**Magnesium-chelatase subunit ChlH, chloroplastic (CHLH) in Arabidopsis thaliana**

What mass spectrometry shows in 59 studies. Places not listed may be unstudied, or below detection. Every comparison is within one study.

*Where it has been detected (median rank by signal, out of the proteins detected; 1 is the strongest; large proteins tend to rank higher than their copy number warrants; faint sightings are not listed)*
leaf epidermis (Arabidopsis thaliana with Fusarium graminearum)  #500 of 3600 (1 study)
leaf epidermis  #570 of 3700 (1 study)
seedling  #670 of 4100 (18 studies, middle half 410 to 1200)
shoot  #720 of 4400 (5 studies, 270 to 2600)
leaf  #620 of 2500 (15 studies, middle half 520 to 730)
rosette  #690 of 3100 (4 studies, 340 to 970)
whole plant  #860 of 4600 (5 studies, 670 to 2900)
seedling (Arabidopsis thaliana with Actinacidiphila cocklensis)  #640 of 2400 (1 study)
seedling (Arabidopsis thaliana with Actinacidiphila bryophytorum)  #760 of 2400 (1 study)
cell suspension culture  #3000 of 4800 (1 study)
root  #4700 of 7300 (2 studies, 4300 to 5100)

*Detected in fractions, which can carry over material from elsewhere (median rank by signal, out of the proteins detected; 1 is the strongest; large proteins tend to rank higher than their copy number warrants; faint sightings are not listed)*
leaf, chloroplasts  #75 of 1400 (1 study)
leaf, membranes  #88 of 1500 (1 study)
chloroplasts  #350 of 3700 (1 study)
leaf, ammonium sulfate fraction  #300 of 1300 (1 study)
leaf nuclei, nuclear extract  #340 of 1600 (1 study)
cell suspension culture, soluble fraction  #1700 of 6000 (1 study)

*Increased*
imbibed (48 h) vs after-ripened seeds, monosomal fraction [seeds of Arabidopsis thaliana accession Col-0]: quantified only in Col IM mono (n=3)
clpc1 mutant vs wild type [seedlings of Arabidopsis thaliana Col-0]: 1.7x (n=3)
gun1-101 clpc1 double mutant (20 days) vs wild type (11 days) [seedlings of Arabidopsis thaliana Col-0]: 3.6x (n=3)
8 h white light vs 0 h (etiolated) [whole seedlings of Arabidopsis thaliana Col-0 grown 3 days in the dark]: 2x (n=3)
24 h white light vs 0 h (etiolated) [whole seedlings of Arabidopsis thaliana Col-0 grown 3 days in the dark]: 2.8x (n=3)
48 h white light vs 0 h (etiolated) [whole seedlings of Arabidopsis thaliana Col-0 grown 3 days in the dark]: 2.3x (n=3)
72 h white light vs 0 h (etiolated) [whole seedlings of Arabidopsis thaliana Col-0 grown 3 days in the dark]: 2.7x (n=3)
96 h white light vs 0 h (etiolated) [whole seedlings of Arabidopsis thaliana Col-0 grown 3 days in the dark]: 2.7x (n=3)
bpg2-2 mutant vs wild type [3-day-old Arabidopsis thaliana seedlings]: 1.7x (n=3)
heterozygous uS10c deletion vs wild type [3-day-old Arabidopsis thaliana seedlings]: 3.3x (n=3)
48 h phosphate resupply vs continued phosphate starvation [shoots of Arabidopsis thaliana seedlings]: 3.1x (n=4)

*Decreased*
phosphate vs phosphate-starved [Arabidopsis thaliana suspension cell cultures]: 2.4x (n=4)
phosphite vs phosphate-starved [Arabidopsis thaliana suspension cell cultures]: 1.7x (n=4)
iron deficiency vs control [rosette leaves of hydroponically grown Arabidopsis thaliana Col-0 plants]: 1.6x (n=4)
simultaneous copper and iron deficiency vs control [rosette leaves of hydroponically grown Arabidopsis thaliana Col-0 plants]: 2.2x (n=4)
8 h high light vs normal light [leaves of 5-week-old Arabidopsis thaliana Col-0 plants]: 1.6x (n=4)
gnat7 knockout vs wild type [rosette leaves of 7-week-old Arabidopsis thaliana Col-0 plants grown in short days]: 1.8x (n=4)
28 °C vs 21 °C for 16 h [Arabidopsis thaliana seedlings]: 4.1x (n=3)
150 mM NaCl for 2 days vs untreated, in Col-0 [seedlings of Arabidopsis thaliana Col-0]: 1.5x (n=3)
cycloheximide (24 h) vs no cycloheximide (24 h), wild type [15-day-old Arabidopsis thaliana Col-0 seedlings grown on MS agar with 1% sucrose]: 140x (n=5)
lincomycin vs untreated, in Col-0 [6-day-old Arabidopsis thaliana Col-0 seedlings]: 12x (n=3)
lincomycin vs untreated, in gun1-102 mutant [6-day-old Arabidopsis thaliana gun1-102 mutant seedlings]: 14x (n=3)
carbon starvation vs control with carbon [Arabidopsis thaliana Col-0 plants]: 5.3x (n=4)
nitrogen starvation vs control with nitrogen [Arabidopsis thaliana Col-0 plants]: 23x (n=4)
carbon starvation vs control with carbon, in atg5 knockout [Arabidopsis thaliana plants]: 8x (n=4)
nitrogen starvation vs control with nitrogen, in atg5 knockout [Arabidopsis thaliana plants]: 52x (n=4); this study has 4 more such comparisons

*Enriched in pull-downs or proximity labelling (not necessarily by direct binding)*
GAPCP1-GFP pull-down vs GFP alone [anti-GFP pull-downs of granule-enriched lysate from Arabidopsis thaliana seedlings grown in liquid culture at room temperature]: 2.2x (n=4)
AP-3β-GFP pull-down vs GFP alone [anti-GFP pull-downs from 7-day-old Arabidopsis thaliana seedlings expressing AP-3β-GFP vs anti-GFP pull-downs from 7-day-old Arabidopsis thaliana seedlings expressing GFP]: quantified only in AP-3β-GFP (n=2)
SWP73B-YFP pull-down vs YFP-only control [anti-GFP pull-downs from three-week-old Arabidopsis thaliana plants]: quantified only in SWP73B bait (n=6)
AHA-labelled click enrichment vs no-AHA control [click-enriched newly synthesized proteins from Arabidopsis thaliana seedlings]: 6.4x (n=4)